**Nucleolar complex protein 3 homolog (NOC3L) in Bos taurus [A0A3Q1NA56]**

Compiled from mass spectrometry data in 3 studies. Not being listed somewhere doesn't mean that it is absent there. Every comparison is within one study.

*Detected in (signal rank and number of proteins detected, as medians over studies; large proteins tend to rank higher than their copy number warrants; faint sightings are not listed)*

MDBK cells (Bos taurus with Caprine alphaherpesvirus 1) [#1500 of 3100 (1 study)]
MDBK cells [#1700 of 3100 (1 study)]
myoblasts [#2500 of 4800 (1 study)]
granulosa cells [#2700 of 4100 (1 study)]

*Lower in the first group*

primary bovine myoblast lines derived from skeletal muscle and expanded in culture; conventional differentiation medium vs undifferentiated myoblasts in myoblast medium: 1.5× (n=2)